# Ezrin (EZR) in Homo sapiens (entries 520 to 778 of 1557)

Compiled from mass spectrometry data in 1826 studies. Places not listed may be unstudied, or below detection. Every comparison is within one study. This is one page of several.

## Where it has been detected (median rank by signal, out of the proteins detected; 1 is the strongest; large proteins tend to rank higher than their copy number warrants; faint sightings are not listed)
* skin-derived mast cells | #320 of 4100 (1 study)
* QBI-293 cells | #420 of 7000 (1 study)
* Huh7 cells (Homo sapiens with Severe acute respiratory syndrome coronavirus 2) | #380 of 5900 (2 studies, 160 to 600)
* olfactory neuroepithelial cells | #270 of 2900 (1 study)
* cardiac endothelial cells | #460 of 8400 (1 study)
* exocrine pancreas | #380 of 5800 (2 studies, 350 to 410)
* jejunal enteroids | #410 of 6700 (1 study)
* craniopharyngioma | #300 of 3600 (1 study)
* Hep3B2.1-7 cells | #410 of 6600 (1 study)
* 293T cells | #370 of 5400 (2 studies, 320 to 420)
* cardiac organoids | #360 of 5000 (2 studies, 340 to 370)
* aortic endothelial cells | #400 of 6100 (2 studies, 300 to 490)
* Patu-T cells | #260 of 2800 (1 study)
* neural progenitor cells | #320 of 4000 (6 studies, 87 to 1100)
* 1BR3-hTERT cells | #440 of 7400 (1 study)
* interventricular septum | #380 of 5400 (1 study)
* anus | #260 of 2600 (1 study)
* SKM-1 cells | #400 of 6000 (1 study)
* WM239A cells | #440 of 7200 (1 study)
* mesenchymal stem cells | #360 of 4800 (4 studies, 140 to 1400)
* lung tumor | #360 of 4700 (5 studies, 160 to 460)
* exocrine pancreas parenchyma | #260 of 2500 (1 study)
* Huh7 cells | #420 of 6500 (14 studies, middle half 210 to 570)
* K562 cells | #400 of 5900 (23 studies, middle half 310 to 480)
* bone marrow plasma cells | #370 of 4900 (2 studies, 200 to 550)
* 143B cells | #360 of 4500 (1 study)
* HEK293T cells (Homo sapiens with Human immunodeficiency virus 2) | #150 of 820 (1 study)
* hematopoietic stem cells | #310 of 3500 (1 study)
* A549-ACE2 cells (Homo sapiens with Severe acute respiratory syndrome-related coronavirus) | #400 of 5700 (1 study)
* medial ganglionic eminence | #150 of 760 (1 study)
* DKFZ-BT66 cells | #410 of 5700 (1 study)
* liver endothelial cells | #490 of 8400 (1 study)
* HK-2 cells | #370 of 4600 (2 studies, 350 to 390)
* Kasumi-1 cells | #360 of 4500 (3 studies, 280 to 440)
* PEO1 cells | #430 of 6300 (1 study)
* NCM460 cells | #200 of 1300 (1 study)
* HEK293 Flp-In cells | #500 of 8400 (1 study)
* NCI-H23 cells | #410 of 5400 (2 studies, 250 to 560)
* THP-1 cells (Homo sapiens with Mycobacterium marinum) | #300 of 3100 (1 study)
* intrahepatic cholangiocarcinoma cell lines | #290 of 2700 (1 study)
* left atrial appendage | #260 of 2200 (1 study)
* 22Rv1 cells | #400 of 5100 (9 studies, middle half 200 to 580)
* HFF-1 cells | #380 of 4700 (4 studies, 240 to 540)
* EBC-1 cells | #390 of 5000 (2 studies, 180 to 610)
* gingival crevicular fluid | #170 of 880 (1 study)
* AMO-1 cells | #350 of 3900 (2 studies, 310 to 400)
* 92-1 cells | #310 of 2900 (1 study)
* oral squamous cell carcinoma tissue | #230 of 1700 (1 study)
* HSC-6 cells | #320 of 3200 (1 study)
* frontal cortex | #340 of 3500 (6 studies, 160 to 550)
* NCI-H2030 cells | #420 of 5600 (2 studies, 380 to 470)
* UMRC-2 cells | #280 of 2400 (1 study)
* OCI-AML5 cells | #440 of 5900 (1 study)
* hippocampus | #370 of 4100 (4 studies, 95 to 640)
* thyroid | #250 of 1900 (3 studies, 95 to 410)
* MCF10A cells | #330 of 3400 (11 studies, middle half 270 to 360)
* glioblastoma | #330 of 3400 (8 studies, middle half 220 to 520)
* mature monocyte-derived dendritic cells (Homo sapiens with human herpesvirus 2) | #350 of 3800 (1 study)
* CD8+ T cell clones | #300 of 2800 (1 study)
* THP-1 macrophages (Homo sapiens with Vaccinia virus) | #480 of 7200 (1 study)
* PC-3 and PC-3M cells | #300 of 2600 (1 study)
* pancreatic stellate cells | #300 of 2600 (2 studies, 240 to 350)
* Huh7 cells (Homo sapiens with SARS coronavirus) | #470 of 6500 (1 study)
* THP-1 macrophages | #330 of 3200 (11 studies, middle half 260 to 460)
* H460 cells | #400 of 4800 (2 studies, 360 to 440)
* NCI-H929 cells | #540 of 8500 (1 study)
* HEK293A cells | #390 of 4400 (1 study)
* myotubes | #350 of 3500 (2 studies, 180 to 510)
* P12-ICHIKAWA cells | #340 of 3300 (1 study)
* HepG2 cells | #450 of 5800 (21 studies, middle half 280 to 580)
* C-33 A cells | #220 of 1400 (1 study)
* internal thoracic artery endothelial cells | #320 of 3000 (1 study)
* HCA2 fibroblasts | #260 of 2000 (1 study)
* bone marrow mesenchymal stromal cells | #410 of 4800 (2 studies, 240 to 590)
* A673 cells | #460 of 5900 (2 studies, 260 to 660)
* blood outgrowth endothelial cells | #550 of 8300 (1 study)
* left ventricle | #420 of 5000 (3 studies, 240 to 500)
* melanoma tumor | #310 of 2700 (1 study)
* prostate cancer cells | #500 of 7100 (3 studies, 450 to 540)
* dermal microvascular endothelial cells | #490 of 6700 (2 studies, 420 to 570)
* myocardium | #320 of 2800 (1 study)
* mature scar | #230 of 1400 (1 study)
* HEK293T cells (Homo sapiens with Human immunodeficiency virus 1) | #170 of 800 (1 study)
* cortical plate | #310 of 2600 (1 study)
* BJ-5ta cells | #490 of 6400 (1 study)
* bone marrow stromal stem cells | #370 of 3700 (1 study)
* melanoma | #530 of 7300 (3 studies, 170 to 650)
* SK-N-SH cells (Homo sapiens with Severe acute respiratory syndrome coronavirus 2) | #420 of 4600 (1 study)
* umbilical vein endothelial cells | #400 of 4100 (6 studies, 140 to 750)
* monocyte-derived mature dendritic cells (Homo sapiens with Human alphaherpesvirus 2) | #390 of 3900 (1 study)
* lentoid bodies | #580 of 8700 (1 study)
* MelJuSo cells | #440 of 5000 (2 studies, 350 to 540)
* endothelial colony forming cells | #570 of 8300 (1 study)
* MKN45 cells | #310 of 2400 (1 study)
* thyroid gland | #400 of 4000 (3 studies, 160 to 400)
* HEK293T cells | #420 of 4500 (49 studies, middle half 230 to 560)
* osteosarcoma cells | #530 of 7100 (1 study)
* meningioma | #230 of 1300 (2 studies, 150 to 300)
* small intestine epithelium | #190 of 890 (1 study)
* monocytes (Homo sapiens with Zika virus) | #340 of 2800 (1 study)
* fibroblastic foci | #280 of 2000 (2 studies, 240 to 330)
* brain microvascular endothelial cells | #440 of 4900 (5 studies, 240 to 610)
* LP-1 cells | #570 of 8100 (1 study)
* MDA-MB-436 cells | #260 of 1600 (1 study)
* BE(2)-C cells | #470 of 5400 (2 studies, 310 to 630)
* skin | #270 of 1800 (15 studies, middle half 160 to 400)
* monocyte-derived mature dendritic cells (Homo sapiens with Human alphaherpesvirus 1) | #400 of 3900 (1 study)
* tumor pericytes | #480 of 5600 (1 study)
* endometrium | #400 of 4000 (1 study)
* H292 cells | #270 of 1700 (1 study)
* ML-2 cells | #500 of 5800 (1 study)
* myoblasts | #340 of 2700 (2 studies, 160 to 520)
* menstrual blood-derived mesenchymal stem cells | #240 of 1300 (1 study)
* heart left ventricle | #420 of 4000 (4 studies, 230 to 600)
* GSC456 glioblastoma stem cells | #550 of 7000 (1 study)
* RD cells | #580 of 7700 (2 studies, 520 to 650)
* HBEC3-KT cells | #450 of 4600 (1 study)
* HCCLM3 cells | #510 of 5800 (1 study)
* SK-MEL-239 cells | #460 of 4700 (1 study)
* brain | #450 of 4500 (4 studies, 37 to 890)
* HL-60 cells | #450 of 4600 (6 studies, 240 to 1100)
* JeKo-1 cells | #500 of 5500 (1 study)
* aortic smooth muscle cells | #490 of 5300 (1 study)
* appendix | #300 of 2000 (1 study)
* pancreatic cancer cells | #530 of 6300 (3 studies, 150 to 1200)
* cardiac fibroblasts | #380 of 3200 (2 studies, 310 to 460)
* bone marrow | #420 of 3800 (2 studies, 200 to 640)
* osteoblasts | #570 of 7100 (1 study)
* dental pulp stem cells | #450 of 4400 (1 study)
* cancer cell lines | #570 of 6900 (2 studies, 110 to 1000)
* semen | #190 of 780 (1 study)
* brain organoids (Homo sapiens with Oropouche virus) | #500 of 5200 (1 study)
* Ewing sarcoma xenograft tumors (Homo sapiens with Mus musculus) | #510 of 5600 (1 study)
* A375 cells | #510 of 5500 (15 studies, middle half 350 to 740)
* mature monocyte-derived dendritic cells (Homo sapiens with human herpesvirus 1) | #420 of 3800 (1 study)
* low-density neutrophils | #390 of 3200 (1 study)
* neutrophils | #380 of 3100 (4 studies, 270 to 580)
* A375R cells | #530 of 5600 (1 study)
* high-grade glioma | #410 of 3500 (2 studies, 360 to 470)
* bile | #320 of 2000 (2 studies, 110 to 520)
* liver metastasis | #590 of 7000 (1 study)
* peripheral blood leukemia cells | #530 of 5600 (3 studies, 510 to 670)
* pancreas | #430 of 3600 (6 studies, 85 to 610)
* MV4-11 cells | #570 of 6300 (6 studies, 380 to 720)
* lung microvascular endothelial cells | #480 of 4600 (1 study)
* cultured breast cell line | #600 of 6900 (1 study)
* bone marrow mesenchymal progenitor cells | #420 of 3500 (1 study)
* mobilized peripheral blood CD34+ cells | #660 of 8300 (1 study)
* saliva | #160 of 520 (15 studies, middle half 91 to 220)
* OCI-AML3 cells | #480 of 4300 (3 studies, 250 to 680)
* dermal interstitial fluid | #260 of 1300 (1 study)
* MEG-01 cells | #620 of 7300 (2 studies, 270 to 980)
* monocyte-derived mature dendritic cells | #460 of 3900 (1 study)
* macrophages | #440 of 3600 (2 studies, 190 to 700)
* WM-266-4 cells | #360 of 2500 (1 study)
* duodenum | #270 of 1300 (2 studies, 190 to 350)
* bone marrow leukemic blasts | #350 of 2200 (1 study)
* CCRF-CEM cells | #450 of 3600 (1 study)
* SU-DIPGXIII cells | #380 of 2600 (1 study)
* monocyte-derived macrophages | #470 of 3900 (10 studies, middle half 310 to 530)
* cancer-associated fibroblasts | #620 of 6700 (2 studies, 530 to 710)
* prostate cancer organoids | #640 of 7100 (1 study)
* AML blasts | #570 of 5800 (2 studies, 490 to 660)
* ECRF24 cells | #440 of 3300 (1 study)
* U-87 MG cells | #550 of 5200 (4 studies, 390 to 1400)
* PL-21 cells | #580 of 5700 (1 study)
* MO3.13 cells | #330 of 1800 (4 studies, 210 to 660)
* MD55A3 cells | #670 of 7700 (1 study)
* EA.hy926 cells | #690 of 7900 (2 studies, 550 to 820)
* monocyte-derived dendritic cells | #360 of 2100 (1 study)
* cerebral cortex | #530 of 4600 (6 studies, 300 to 1000)
* blood neutrophils | #480 of 3800 (9 studies, middle half 320 to 580)
* right ventricle myocardium | #400 of 2600 (1 study)
* foreskin fibroblasts | #430 of 3000 (3 studies, 360 to 800)
* neurons | #590 of 5800 (1 study)
* dentate gyrus | #550 of 4900 (1 study)
* mature monocyte-derived dendritic cells | #480 of 3800 (1 study)
* MCF7-TR cells | #280 of 1300 (1 study)
* gingival fibroblasts (Homo sapiens with Human alphaherpesvirus 1) | #570 of 5200 (1 study)
* synovial membrane | #660 of 7000 (1 study)
* SF188 cells | #420 of 2800 (1 study)
* heart | #470 of 3500 (4 studies, 180 to 640)
* TEX cells | #660 of 6800 (1 study)
* SGBS preadipocytes | #410 of 2600 (1 study)
* SK-MEL-28 cells | #670 of 7000 (2 studies, 330 to 1000)
* DKFZ-BT40 cells | #610 of 5600 (1 study)
* KG-1a cells | #630 of 6000 (1 study)
* HepAD38 cells | #540 of 4400 (1 study)
* right atrial appendage | #520 of 3900 (1 study)
* bile duct | #430 of 2800 (2 studies, 200 to 660)
* iPSC-derived neuronal cells | #720 of 7600 (1 study)
* Huh7 xenograft tumor (Homo sapiens with Mus musculus) | #550 of 4400 (1 study)
* SK-N-BE(2) cells (Homo sapiens with Human alphaherpesvirus 3) | #620 of 5600 (1 study)
* peripheral blood AML blasts | #620 of 5500 (1 study)
* parietal cortex | #510 of 3700 (1 study)
* pancreatic stroma | #380 of 2000 (1 study)
* white matter | #380 of 2000 (6 studies, 110 to 760)
* amniotic fluid cells | #360 of 1800 (3 studies, 65 to 440)
* HPB-ALL cells | #480 of 3200 (1 study)
* blood | #400 of 2200 (2 studies, 370 to 420)
* NBL-S cells | #530 of 3900 (1 study)
* prostate tumor xenograft | #330 of 1500 (1 study)
* cerebellar white matter | #250 of 890 (1 study)
* UPMD2 cells | #480 of 3200 (1 study)
* HSB-2 cells | #490 of 3300 (1 study)
* Huh7 cells (Homo sapiens with Zika virus) | #360 of 1800 (1 study)
* left ventricle myocardium | #440 of 2700 (3 studies, 360 to 560)
* midbrain organoids | #570 of 4400 (2 studies, 360 to 770)
* SK-N-BE(2) cells | #690 of 6600 (2 studies, 590 to 800)
* occipital cortex | #530 of 3800 (1 study)
* imBMEP-A cells | #520 of 3500 (1 study)
* rectal cancer | #560 of 4000 (1 study)
* MNT-1 cells | #670 of 5800 (2 studies, 420 to 920)
* lung fibroblasts on scaffold | #180 of 390 (1 study)
* hepatic stellate cells | #720 of 6400 (1 study)
* CD34+ bone marrow cells | #570 of 4100 (1 study)
* sonicate fluid | #390 of 1900 (2 studies, 330 to 450)
* valve interstitial cells | #780 of 7600 (1 study)
* coronary artery endothelial cells | #500 of 3100 (3 studies, 260 to 520)
* HUVEC | #710 of 6000 (7 studies, 250 to 1200)
* NLF cells | #540 of 3600 (1 study)
* striatum | #260 of 840 (1 study)
* iPSC-derived neurons | #750 of 6800 (6 studies, 170 to 3900)
* HSMM-C3 cells | #590 of 4100 (1 study)
* microglia | #780 of 7200 (1 study)
* breast | #470 of 2600 (5 studies, 220 to 800)
* temporal lobe | #560 of 3800 (1 study)
* differentiated SH-SY5Y cells | #340 of 1300 (1 study)
* liver spheroids | #560 of 3700 (2 studies, 320 to 800)
* cytotrophoblast progenitor cells | #500 of 2900 (1 study)
* 451Lu cells | #590 of 4000 (1 study)
* endometrial stromal cells | #330 of 1300 (1 study)
* LN-229 cells | #500 of 2900 (1 study)
* leukemic stem/progenitor cells | #830 of 7800 (1 study)
* prefrontal cortex | #380 of 1600 (3 studies, 84 to 690)
* mural thrombus | #400 of 1700 (1 study)
* urine | #260 of 730 (13 studies, middle half 180 to 390)
* iPSC-derived microglia | #660 of 4800 (4 studies, 95 to 1000)
* MOLT-16 cells | #560 of 3400 (1 study)
* AML cells | #730 of 5800 (4 studies, 140 to 840)
* hTERT-BJ-5ta fibroblasts | #460 of 2300 (1 study)
* RT-112 cells | #490 of 2600 (2 studies, 130 to 840)
* testicular peritubular cells | #490 of 2600 (2 studies, 310 to 660)
* Tig120 fibroblasts | #570 of 3500 (1 study)
* SUP-T1 cells | #510 of 2700 (2 studies, 380 to 630)
* Huh7 cells (Homo sapiens with MERS coronavirus) | #820 of 6900 (1 study)
* MRC-5 cells (Homo sapiens with Simian adenovirus Y25 with Severe acute respiratory syndrome coronavirus 2) | #770 of 5900 (1 study)
* brainstem organoids | #550 of 3000 (1 study)
* SK-N-SH cells (Homo sapiens with West Nile virus) | #570 of 3200 (1 study)
* coronary artery smooth muscle cells | #600 of 3600 (2 studies, 580 to 630)
* retina | #650 of 4100 (2 studies, 320 to 970)
* brainstem | #650 of 4000 (1 study)
* SK-N-SH cells (Homo sapiens with Japanese encephalitis virus) | #580 of 3200 (1 study)
* skin tumor | #830 of 6500 (1 study)
* skin fibroblasts | #640 of 3900 (10 studies, middle half 460 to 750)
* vertebra | #780 of 5700 (1 study)
* cardiac microtissue | #600 of 3300 (1 study)
* dermal fibroblasts | #760 of 5300 (10 studies, middle half 420 to 930)
* Huh7 cells (Homo sapiens with Poliovirus) | #440 of 1800 (1 study)